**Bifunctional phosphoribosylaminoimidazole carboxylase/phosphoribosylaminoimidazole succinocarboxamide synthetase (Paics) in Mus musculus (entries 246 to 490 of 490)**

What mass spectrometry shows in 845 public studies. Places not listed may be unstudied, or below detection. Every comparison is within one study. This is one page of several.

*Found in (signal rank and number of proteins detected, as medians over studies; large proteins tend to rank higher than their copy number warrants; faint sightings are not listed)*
  submandibular gland [#1100 of 3900 (1 study)]
  hypothalamus [#1100 of 3900 (9 studies, middle half 940 to 1200)]
  gastric epithelial cells [#1200 of 4400 (1 study)]
  kidney glomerulus [#1600 of 8800 (1 study)]
  hippocampus [#1100 of 4200 (44 studies, middle half 970 to 1300)]
  brown adipose tissue [#1100 of 3800 (12 studies, middle half 990 to 1200)]
  ascites [#680 of 1500 (2 studies, 600 to 760)]
  bone marrow-derived macrophages (Mus musculus with Mycobacterium avium) [#830 of 2100 (1 study)]
  colon [#1100 of 3400 (11 studies, middle half 970 to 1200)]
  splenic CD4+ T cells [#740 of 1700 (1 study)]
  kidney (Mus musculus with Mouse kidney parvovirus) [#820 of 2100 (1 study)]
  subcutaneous white adipose tissue [#1400 of 6100 (3 studies, 1300 to 1600)]
  hepatocytes [#1100 of 3900 (5 studies, 500 to 2100)]
  flexor digitorum brevis muscle [#750 of 1700 (1 study)]
  C2C12 myotubes [#1100 of 3700 (4 studies, 720 to 1400)]
  quadriceps muscle [#1000 of 3100 (3 studies, 680 to 1300)]
  2-cell embryo [#810 of 1800 (2 studies, 760 to 850)]
  gonadal adipose tissue [#1500 of 6400 (1 study)]
  sublingual gland [#1200 of 3900 (1 study)]
  kidney abscess (Mus musculus with Staphylococcus aureus) [#870 of 2100 (1 study)]
  monocytic MDSCs [#820 of 1900 (1 study)]
  1-cell embryo [#860 of 2000 (2 studies)]
  pancreatic islets [#1400 of 5700 (6 studies, 1200 to 1700)]
  dorsal root ganglion macrophages [#830 of 1900 (1 study)]
  retina [#1100 of 3100 (15 studies, middle half 890 to 1300)]
  back skin dermis [#850 of 1900 (1 study)]
  heart infarct border zone [#1100 of 2900 (1 study)]
  sperm [#1300 of 4200 (3 studies, 970 to 1500)]
  abscess interface (Mus musculus with Staphylococcus aureus) [#920 of 2200 (1 study)]
  subcutaneous adipose tissue [#1600 of 6200 (2 studies, 1400 to 1700)]
  jejunum [#1500 of 5400 (3 studies, 1400 to 3700)]
  liver sinusoidal endothelial cells [#1600 of 6500 (1 study)]
  intestinal epithelial cells [#1700 of 7300 (1 study)]
  colon crypt stem cells [#800 of 1600 (1 study)]
  full-grown oocytes [#1100 of 3200 (2 studies, 940 to 1300)]
  aorta [#1300 of 4000 (4 studies, 1200 to 1400)]
  adipose tissue [#1600 of 6500 (1 study)]
  splenic red pulp macrophages [#1600 of 6400 (1 study)]
  distal colon [#1600 of 6000 (1 study)]
  forebrain excitatory neurons [#1400 of 4700 (1 study)]
  prostate [#1200 of 3100 (2 studies, 1100 to 1200)]
  mini-oocytes [#1600 of 6000 (1 study)]
  blood myeloid cells [#1600 of 6000 (1 study)]
  synovial fluid [#940 of 2000 (1 study)]
  skin [#1100 of 2700 (3 studies, 880 to 1100)]
  visceral adipose tissue [#1700 of 6300 (2 studies, 1500 to 1900)]
  dentate gyrus [#1300 of 3800 (2 studies, 1300 to 1400)]
  motor cortex [#980 of 2100 (1 study)]
  metaphase II oocytes [#880 of 1600 (1 study)]
  nucleus accumbens [#900 of 1700 (4 studies, 600 to 1300)]
  oocytes [#1300 of 3600 (4 studies, 300 to 1400)]
  triceps brachii muscle [#980 of 2000 (1 study)]
  lung neutrophils [#1400 of 4000 (2 studies, 1300 to 1500)]
  medial prefrontal cortex [#1100 of 2400 (1 study)]
  ventral mesencephalon [#870 of 1500 (1 study)]
  circle of Willis [#1400 of 4000 (1 study)]
  intestine [#2000 of 7600 (3 studies, 1800 to 3300)]
  alveolar macrophages [#1500 of 4000 (1 study)]
  hippocampal slice culture [#1000 of 1800 (1 study)]
  cultured hippocampal neurons [#1600 of 4400 (1 study)]
  cecum [#1600 of 4200 (1 study)]
  trachea [#860 of 1300 (1 study)]
  suprachiasmatic nucleus [#940 of 1500 (1 study)]
  tendon [#1300 of 3000 (2 studies, 580 to 2100)]
  caudate putamen [#940 of 1500 (1 study)]
  cecal submucosal edema [#1100 of 2100 (1 study)]
  small intestine [#1900 of 6000 (2 studies, 1400 to 2400)]
  medial forebrain bundle [#950 of 1500 (1 study)]
  aortic arch [#1100 of 1900 (2 studies, 870 to 1300)]
  glomerular endothelial cells [#1600 of 4000 (1 study)]
  oocytes and preimplantation embryos [#1300 of 2600 (1 study)]
  muscle-tendon junction [#1500 of 3400 (1 study)]
  colon enterocytes [#1000 of 1500 (1 study)]
  proximal colon [#2000 of 5900 (1 study)]
  cortical thymic epithelial cells [#1400 of 2900 (1 study)]
  hippocampal CA pyramidal cell layer [#1700 of 3800 (1 study)]
  dentate gyrus granule cell layer [#1700 of 3700 (1 study)]
  cerebrospinal fluid [#1400 of 2800 (1 study)]
  skeletal muscle fibers [#1100 of 1700 (2 studies, 970 to 1200)]
  colon absorptive progenitor cells [#1100 of 1600 (1 study)]
  ileum [#2200 of 6100 (1 study)]
  pulmonary artery smooth muscle cells [#1300 of 2200 (1 study)]
  aortic root [#1400 of 2400 (1 study)]
  colon epithelial cells [#2300 of 5800 (4 studies, 150 to 2900)]
  Purkinje cells [#1700 of 2600 (1 study)]
  superior mesenteric artery [#1600 of 2400 (1 study)]
  saliva [#1800 of 2700 (1 study)]
  Paneth cells [#2700 of 4600 (1 study)]
  Paneth cells (Mus musculus with Salmonella enterica) [#2700 of 4600 (1 study)]
  liver-recruited macrophages [#3100 of 4600 (1 study)]
  colon epithelium (Mus musculus with Citrobacter rodentium) [#3700 of 6300 (1 study)]
  hippocampal graft (Homo sapiens with Mus musculus) [#4700 of 7600 (1 study)]
  mammary xenograft tumor (Homo sapiens with Mus musculus) [#5700 of 8300 (1 study)]

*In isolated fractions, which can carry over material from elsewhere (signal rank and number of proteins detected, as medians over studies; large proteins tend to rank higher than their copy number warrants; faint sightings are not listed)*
  embryonic stem cells, cytosol [#120 of 3300 (1 study)]
  C2C12 cells, cytoplasm [#320 of 6900 (1 study)]
  stem cells, chromatin [#260 of 4300 (1 study)]
  MC38 cells, culture medium [#170 of 1800 (1 study)]
  bone marrow, cytoplasm [#400 of 7300 (1 study)]
  SCLC cells, extracellular vesicles [#220 of 2300 (1 study)]
  MH-S cells, extracellular vesicles [#360 of 4300 (1 study)]
  cortical neuron neurites, neurites [#380 of 4500 (1 study)]
  mesothelial cells, cytosol [#390 of 4200 (1 study)]
  neocortex, 80S ribosomes [#280 of 2200 (1 study)]
  dermal microvascular endothelial cells, extracellular vesicles [#370 of 3300 (1 study)]
  embryonic fibroblasts, cytoplasm [#290 of 2000 (1 study)]
  GT1-7 cells, mitochondria [#390 of 3400 (1 study)]
  T-cell blasts, T-cell immunological synaptosomes [#390 of 3300 (1 study)]
  iKras PDAC cells, OOPS organic phase [#350 of 2600 (1 study)]
  liver, post-nuclear supernatant [#440 of 3800 (1 study)]
  T-cell blasts, exosomes [#430 of 3500 (1 study)]
  embryonic fibroblasts, culture medium [#240 of 1000 (1 study)]
  hepatic stellate cells, cytosol [#420 of 3100 (1 study)]
  E0771 LM2 cells, plasma membrane [#450 of 3300 (1 study)]
  frontal cortex, synaptosomes [#420 of 3000 (1 study)]
  pancreatic cancer cells, culture medium [#420 of 2800 (1 study)]
  primary myoblasts, cytoplasm [#500 of 3800 (1 study)]
  small intestinal epithelial cells, cytosol [#580 of 4900 (1 study)]
  bone marrow, membranes [#760 of 8500 (1 study)]
  cancer-associated fibroblasts, culture medium [#490 of 3400 (1 study)]
  GT1-7 cells, light organelle pellet [#500 of 3500 (1 study)]
  4T1 cells, extracellular vesicles [#290 of 1100 (1 study)]
  heart, membranes [#620 of 4900 (1 study)]
  gonadal white adipocytes, culture medium [#760 of 6900 (1 study)]
  cortical neuron soma, soma [#720 of 5800 (1 study)]
  epiblast stem cells, chromatin [#600 of 4000 (1 study)]
  embryonic stem cells, nuclear extract [#550 of 3200 (2 studies, 410 to 700)]
  heart left ventricle, soluble fraction [#600 of 3800 (1 study)]
  mesothelial cells, membranes [#760 of 6000 (1 study)]
  induced regulatory T cells, cell surface [#490 of 2400 (1 study)]
  liver, cytoplasm [#840 of 6600 (1 study)]
  small intestinal epithelial cells, membranes [#830 of 6400 (1 study)]
  brain and spinal cord, myelin [#710 of 4400 (1 study)]
  primary hepatocytes, culture medium [#580 of 2900 (1 study)]
  hepatic stellate cells, membranes [#680 of 3900 (1 study)]
  cerebral cortex, synaptoneurosomes [#1100 of 8600 (1 study)]
  embryonic stem cells, nucleus [#850 of 5400 (2 studies, 120 to 1600)]
  brain microvessels, microvascular fragments [#1100 of 9100 (1 study)]
  reprogrammed hepatocytes, culture medium [#490 of 1700 (1 study)]
  astrocytes, culture medium [#700 of 3400 (1 study)]
  RAW264.7 cells, phagosomes [#670 of 2800 (1 study)]
  gastrocnemius muscle, soluble fraction [#840 of 4300 (1 study)]
  liver, mitochondria [#600 of 2000 (1 study)]
  hippocampus, cytosol [#1200 of 7800 (1 study)]
  iKras PDAC cells, RNA-bound proteins (OOPS interface) [#620 of 2200 (1 study)]
  embryonic stem cells, chromatin [#810 of 3500 (3 studies, 660 to 1200)]
  tail tendon, soluble fraction [#700 of 2600 (1 study)]
  cortical cultures, culture medium (Mus musculus with Human alphaherpesvirus 1) [#720 of 2600 (1 study)]
  embryonic stem cells, mitotic chromosomes [#800 of 3100 (1 study)]
  9091 pancreatic cancer cells, culture medium [#770 of 2700 (1 study)]
  early differentiated embryonic stem cells, chromatin [#970 of 4200 (1 study)]
  striatum, synaptosomes [#1300 of 7800 (1 study)]
  hippocampus, synaptosomes [#1100 of 5000 (3 studies, 870 to 1800)]
  bone marrow neutrophils, neutrophil extracellular traps [#1100 of 4600 (1 study)]
  cerebral cortex, cytosol [#1400 of 8200 (1 study)]
  bone marrow neutrophils, neutrophil extracellular traps (Mus musculus with SFTS virus) [#1000 of 4200 (1 study)]
  embryonic fibroblasts, membranes [#980 of 3700 (1 study)]
  brain endothelial cells, extracellular vesicles [#1200 of 4900 (1 study)]
  spinal cord, insoluble fraction [#1100 of 3800 (1 study)]
  cerebral cortex, synaptosomes [#1400 of 6400 (2 studies, 1200 to 1600)]
  C2C12 cells, nucleus [#1500 of 5800 (1 study)]
  pluripotent stem cells, chromatin [#1600 of 5600 (1 study)]

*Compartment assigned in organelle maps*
  cytosol [E14TG2a cells, RAW264.7 cells]

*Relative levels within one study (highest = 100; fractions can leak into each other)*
  blastocyst 100, morula 54, 8-cell embryo 31, germinal vesicle oocytes 30, down to 2-cell embryo 23
  podocytes 100, glomerular endothelial cells 66, mesangial cells 22
  thymus 100, spleen 54, kidney 18, lung 7
  blastocyst 100, morula 84, 8-cell embryo 66, 4-cell embryo 50, down to MII oocytes 40
  BV-2 cells 100, cultured microglia 28, microglia 24
  kidney 100, liver 81, brain 55
  bone marrow 100, kidney 75, skeletal muscle 72, spleen 72, down to subcutaneous white adipose tissue 39
  sciatic nerve 100, dorsal spinal cord 57, paw skin 45, dorsal root ganglion 38
  fractions of neural stem cells: whole 100, cytosol 92, nucleus 28
  fractions of 4T1 cells: large extracellular vesicles 100, 2800 g pellet 91, blebbisomes 56, small extracellular vesicles 48, down to motile vesicles 20

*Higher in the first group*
  aorta of Ldlr-deficient mice | high-fat diet vs regular chow diet, 6 months | 1.9× (n=4)
  primary B cells from mouse lymph nodes, activated in culture | LPS + IL-4 stimulation vs naive | 2× (n=3)
  primary B cells from mouse lymph nodes | activated vs naive | 2.5× (n=3)
  CD19+ B cells sorted from lymph nodes of adult C57BL/6 mice | LPS and IL-4 (24 h) vs naive | 2.4× (n=3)
  B cells purified from lymph nodes of adult C57BL/6 mice | anti-CD40 (40 h) vs naive | 2.1× (n=3)
  B cells purified from lymph nodes of adult C57BL/6 mice | anti-CD40 + IL-4 (40 h) vs naive | 2.7× (n=3)
  B cells purified from lymph nodes of adult C57BL/6 mice | anti-IgM (40 h) vs naive | 4.1× (n=3)
  B cells purified from lymph nodes of adult C57BL/6 mice | anti-IgM + anti-CD40 (40 h) vs naive | 4.3× (n=3); this study has 2 more such comparisons
  blastocysts from C57BL/6J female x PWK/PhJ male mice, cultured in vitro from 8-cell embryos vs full-grown oocytes of C57BL/6J female mice | blastocyst vs full-grown oocyte | 1.9× (n=2)
  single pre-implantation mouse embryos | L-carnitine vs none, both under mTOR inhibitor for 5 days | 1.6× (n=4)
  CD8+ T cells from wild-type mice | CD3/CD28 stimulation for 48 h vs not stimulated, Foxk1 knockout | 2.4× (n=4)
  mouse embryonic fibroblasts and early iPSC colonies during reprogramming with Yamanaka factors | day 3 vs day 0 of reprogramming, wild-type | 1.6× (n=3)
  heart tissue of mice | heterozygous Chchd10 mutant knock-in vs wild type | 1.5× (n=4)
  whole lenses of postnatal day 1 C57BL/6J mice vs whole lenses of embryonic day 15.5 C57BL/6J mice | postnatal day 1 vs embryonic day 15.5, wild type | 1.6× (n=3)
  whole lenses of postnatal day 30 C57BL/6J mice vs whole lenses of postnatal day 1 C57BL/6J mice | postnatal day 30 vs postnatal day 1, wild type | 1.9× (n=3)
  liver of LAP-tTA/tetO-MYC mice | MYC-driven hepatocellular carcinoma (MYC on) vs normal liver (MYC off) | 3.9× (n=9)
  liver of adult C57BL/6 mice | NRF1 knockout vs control | 4.5× (n=12)
  liver of mice | long-acting glucagon analogue vs vehicle, chow diet | 1.7× (n=4)
  liver of mice | long-acting glucagon analogue vs vehicle, wild type on high-fat diet | 1.8× (n=4)
  liver of mice | partial hepatectomy vs control | 1.6× (n=7)
  naive CD4+ T cells purified from spleens of mice | 24 h activation with anti-CD3/CD28 vs resting, young mice | 2.2× (n=3)
  pancreatic islets of female mice | beta-cell Vps41 knockout vs floxed control | 1.7× (n=3)
  retinas of young adult C57BL/6J mice raised in the dark until P28 then in cyclic light | rd10 retinal degeneration vs wild type | 1.9× (n=6)
  flow-sorted splenic CD4+ T cells from Plasmodium chabaudi-infected mice at day 6 of infection | activated (CD11a-positive) vs control (CD11a-negative) CD4+ T cells, in wild-type mice | 1.7× (n=3)
  tears of adult female mice | corneal abrasion (18 h) vs basal, in Pax6+/+ mice | 1.5× (n=5)
  tears of adult female mice | corneal abrasion (18 h) vs basal, in Pax6+/- mutant mice | 2.1× (n=5)

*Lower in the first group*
  secreted proteins in concentrated culture supernatant of mouse 9091 pancreatic cancer cells | trametinib plus nintedanib (7 days) vs untreated | 1.8× (n=3)
  splenic follicular B cells from mice, sorted and activated in culture with anti-IgM and IL-4 for 24 h | Myc knockout vs control | 1.7× (n=3)
  primary B cells from mouse lymph nodes | MYCi361 vs untreated, both activated | 1.5× (n=3)
  mouse embryonic fibroblasts and early iPSC colonies during reprogramming with Yamanaka factors | CYLD-deficient vs wild-type, day 3 of reprogramming | 2× (n=3)
  mouse embryonic fibroblasts and early iPSC colonies during reprogramming with Yamanaka factors | CYLD-deficient vs wild-type, day 4 of reprogramming | 2× (n=3)
  ribosome-associated proteins enriched by RAPIDASH from mouse E14 embryonic stem cells vs ribosome-containing sucrose cushion pellet from mouse E14 embryonic stem cells | RAPIDASH eluate vs sucrose cushion pellet | 2.1× (n=3)
  gastrocnemius muscle of adult male mice | COX10 knockout vs wild type | 2× (n=3)
  ultrapure mitochondria isolated from hearts of 17-week-old mice | Ssbp1 knockout vs control | 1.7× (n=5)
  neutrophils differentiated from mouse Hoxb8 cells for 4 days vs mouse Hoxb8 cell-derived progenitors, before differentiation | day 4 neutrophils vs day 0 progenitors, control cells | 2× (n=3)
  mini-gut organoids grown from mouse Lgr5+ intestinal stem cells in Matrigel | differentiated enterocyte-like state (Wnt inhibition with IWP-2) vs crypt-like state (Wnt stimulation with CHIR99021) | 3.8× (n=3)
  mini-gut organoids grown in Matrigel from mouse Lgr5+ intestinal stem cells | differentiated (Wnt inhibition, IWP-2) vs crypt-like (Wnt stimulation, CHIR99021) | 3.9× (n=3)
  J774.2 mouse macrophage cells | Mycobacterium tuberculosis infection (MOI 5, 24 h) vs uninfected | 1.5× (n=3)
  kidney of adult mice | unilateral ureteral obstruction vs sham operation | 1.5× (n=5)
  whole lenses of postnatal day 1 C57BL/6J mice | K6W-Ub transgenic vs wild type, at postnatal day 1 | 2× (n=3)
  mitochondria isolated from liver of adult C3H/HeJ mice | DEN-induced tumor vs saline-treated liver | 2.2× (n=8)
  liver of BALB/c nude mice | SEKI melanoma xenograft cachexia vs tumour-free controls, females | 1.4× (n=2)
  liver of male C57BL/6 mice | NPLC0393 vs no NPLC0393, both with CCl4 | 1.3× (n=3)
  matrix vesicles isolated from extracellular matrix of MC3T3-E1 mouse osteoblast cultures | day 21 vs day 7 of osteogenic differentiation | 1.6× (n=3)
  mouse embryonic fibroblast (MEF) cells | osmotic stress (sucrose 450 mosm/L, 24 h) vs control medium, both mock transfected | 1.7× (n=5)
  mouse embryonic fibroblast (MEF) cells | osmotic stress (sucrose 450 mosm/L, 24 h) vs control medium, both Bpgm knockdown | 1.9× (n=5)
  neocortex lysate of CD-1 mice | E15.5 vs E14 | 1.8× (n=3)
  pancreatic islets of NOD mice | IDE knockout vs wild type | 8.7× (n=3)
  spleen of C57BL/6J mice | 4 weeks vs 1 week of age | 2× (n=10)

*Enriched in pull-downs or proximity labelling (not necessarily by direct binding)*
  anti-FLAG pull-downs from mouse embryonic fibroblasts | HDAC1-FLAG pull-down vs control pull-down | 2× (n=4)
  anti-HDAC6 pull-downs from mouse fibroblast cells | HDAC6 pull-down in wild-type vs HDAC6 knockout cells, both treated with cytochalasin D | 8.6× (n=3)
  streptavidin pull-downs from mouse N2a cells stably expressing myc-APEX2-CCNF | APEX2-CCNF biotinylation with biotin-phenol vs without biotin-phenol | 2.7× (n=3)

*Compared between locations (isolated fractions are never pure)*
  extracellular vesicles from mouse 4T1 breast cancer cells | MoVes vs small EVs | 2.2× lower (n=3)
  extracellular vesicles from mouse 4T1 breast cancer cells | MoVes vs large EVs | 5.8× lower (n=3)
  Mus musculus | brain capillary fraction vs whole brain lysate | 2.1× lower (n=4)
  Mus musculus synaptic membranes | cerebellum vs hippocampus, males | 2.1× higher (n=4)
  Mus musculus | GFP-positive interneurons vs GFP-negative cells, both from sham mice | 1.5× higher (n=6)
  Mus musculus | distal vs proximal colon epithelium | 1.7× higher (n=4)
  Mus musculus | dorsal spinal cord vs dorsal root ganglia | 1.5× higher (n=6)
  Mus musculus | kidney vs brain | 1.6× higher (n=2)
  Mus musculus | kidney vs brain | 1.8× higher (n=2)
  Mus musculus | Lgr5-high cells vs Lgr5-low cells | 1.8× higher (n=12)
  hepatocytes sorted by CD73 and E-cadherin from mouse liver | lobule layer 8 vs lobule layer 1 | 1.6× higher (n=5)
  Mus musculus | liver vs brain | 1.5× higher (n=2)
  Mus musculus | lung vs kidney | 2.8× lower (n=3)
  Mus musculus | mesangial cells vs endothelial cells | 2.9× lower (n=5)
  mouse neural stem cells | nucleus vs whole cell input | 3.3× lower (n=4)
  mouse neural stem cells | nucleus vs cytosol | 3.1× lower (n=4)
  Mus musculus T-cell blasts | exosomes vs parental cell lysate | 4.1× lower (n=3)
  Mus musculus | telencephalon vs cerebellum | 1.5× higher (n=4)
  soleus muscle of mice, dissected into parts | tendon vs central muscle | 2.1× lower (n=4)
  Mus musculus | thymus vs spleen | 1.6× higher (n=3)

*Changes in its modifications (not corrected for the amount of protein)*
  Y231 phosphotyrosine (Q9DCL9): mouse NMuMG mammary epithelial cells stably expressing the indicated construct | Fgfr2 lacking exon 18 vs full-length Fgfr2 | quantified only in Fgfr2-dE18 (n=3)